Arabidopsis thaliana At2g21440 (RNA-binding (RRM/RBD/RNP motifs) family protein)

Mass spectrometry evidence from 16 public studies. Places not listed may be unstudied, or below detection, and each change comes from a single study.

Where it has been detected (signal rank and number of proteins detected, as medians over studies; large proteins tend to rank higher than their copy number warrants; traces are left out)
• cell suspension culture  no. 1800 of 4800 (1 study)
• root  no. 2500 of 4800 (1 study)
• seedling  no. 3300 of 6100 (3 studies, 3200 to 3700)
• whole plant  no. 4300 of 8500 (2 studies, 2900 to 5700)

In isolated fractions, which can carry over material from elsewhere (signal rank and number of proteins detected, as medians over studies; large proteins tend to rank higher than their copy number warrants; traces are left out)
• shoot, thylakoids  no. 630 of 2600 (1 study)

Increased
• phosphate vs phosphate-starved — Arabidopsis thaliana suspension cell cultures — 4.2× (n=4)
• phosphite vs phosphate-starved — Arabidopsis thaliana suspension cell cultures — 1.9× (n=4)
• phosphate vs phosphite — Arabidopsis thaliana suspension cell cultures — 2× (n=4)

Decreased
• lhy cca1 mutant vs wild type, both at 15 min twilight — rosettes of Arabidopsis thaliana Col-0 plants grown in 12 h light/12 h dark — 7.6× (n=4)
• Cvi-0 vs Col-0, imbibed seeds, monosomal fraction — seeds of Arabidopsis thaliana accession Cvi-0 vs seeds of Arabidopsis thaliana accession Col-0 — 3.7× (n=3)
• cycloheximide (24 h) vs no cycloheximide (24 h), wild type — 15-day-old Arabidopsis thaliana Col-0 seedlings grown on MS agar with 1% sucrose — 2.1× (n=5)
• light-grown vs dark-grown — Arabidopsis thaliana cell suspension cultures — 4× (n=4)

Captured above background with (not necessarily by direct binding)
• TRB1-GFP pull-down vs EDS1-GFP background control — anti-GFP pull-downs from nuclei-enriched extracts of leaves of transgenic Arabidopsis thaliana plants — 2.9× (n=3)
• AtGRP7 RNA bait pull-down vs empty beads — AtGRP7 RNA-bait pull-downs from nuclear protein extract of Arabidopsis thaliana seedlings vs empty-bead pull-downs from nuclear protein extract of Arabidopsis thaliana seedlings — 9× (n=4)
• VRN1-FLAG line #24 IP vs IP in wild type without the transgene — anti-FLAG immunoprecipitates from crosslinked nuclei of Arabidopsis thaliana seedlings — 11× (n=2)
• VRN1-FLAG line #37 IP vs IP in wild type without the transgene — anti-FLAG immunoprecipitates from crosslinked nuclei of Arabidopsis thaliana seedlings — 17× (n=2)
• PININ-TurboID vs TurboID-YFP control — streptavidin pull-downs from 10-day-old Arabidopsis thaliana seedlings — 3.4× (n=3)